== Metabolites identified in feces of wild-type mice on normal chow ==

Fecal pellets from wild-type laboratory mice fed a standard chow diet were extracted and analysed by untargeted reversed-phase liquid chromatography with tandem mass spectrometry in positive ion mode. Compounds were named by matching fragment spectra to reference libraries. The mice serve as wild-type controls in a study of formyl peptide receptor 1 (Fpr1), an innate immune receptor that senses bacterial formylated peptides.

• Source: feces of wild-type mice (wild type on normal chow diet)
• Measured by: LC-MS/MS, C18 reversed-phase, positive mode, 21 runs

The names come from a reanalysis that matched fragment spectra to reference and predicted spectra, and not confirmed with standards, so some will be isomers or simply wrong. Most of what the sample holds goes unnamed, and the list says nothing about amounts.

• 12-Ketolithocholic acid: identified in 21 of 21 runs
• Tetrahydroharman-3-carboxylic acid: identified in 21 of 21 runs
• Cholic acid: identified in 20 of 21 runs
• Equol: identified in 20 of 21 runs
• Enterolactone: identified in 19 of 21 runs
• Diferuloylputrescine: identified in 16 of 21 runs
• O-Desmethylangolensin: identified in 15 of 21 runs
• Glutamic acid: identified in 13 of 21 runs
• Jasmonic acid: identified in 13 of 21 runs
• Pantothenic acid: identified in 11 of 21 runs
• Riboflavin: identified in 11 of 21 runs
• Urocanic acid: identified in 8 of 21 runs
• Citrulline: identified in 7 of 21 runs
• N1-Acetylspermidine: identified in 7 of 21 runs
• Arginine: identified in 6 of 21 runs
• Lumichrome: identified in 6 of 21 runs
• Dicoumaroylspermidine: identified in 5 of 21 runs
• Glycyl-phenylalanine: identified in 5 of 21 runs
• Methionine: identified in 5 of 21 runs
• Thr-Phe: identified in 5 of 21 runs
• Asparaginyl-phenylalanine: identified in 4 of 21 runs
• Enterodiol: identified in 4 of 21 runs
• Phenylalanylvaline: identified in 4 of 21 runs
• Serylphenylalanine: identified in 4 of 21 runs
• Tyrosyl-proline: identified in 4 of 21 runs
• Valylproline: identified in 4 of 21 runs
• Dihydrodaidzein: identified in 3 of 21 runs
• FMN: identified in 3 of 21 runs
• Folic acid: identified in 3 of 21 runs
• 5'-Methylthioadenosine: identified in 2 of 21 runs
• Lithocholic acid: identified in 2 of 21 runs
• Phenylacetic acid: identified in 2 of 21 runs
• Trp-Trp: identified in 2 of 21 runs
• Valylphenylalanine: identified in 2 of 21 runs

Bile acids appear, including cholic acid and the bacterially modified 12-ketolithocholic and lithocholic acids. Several compounds are food processed by gut microbes: equol, dihydrodaidzein and O-desmethylangolensin come from bacterial conversion of soy isoflavones, and enterolactone and enterodiol from plant lignans. Plant-derived compounds such as diferuloylputrescine, dicoumaroylspermidine and jasmonic acid most likely come directly from the chow.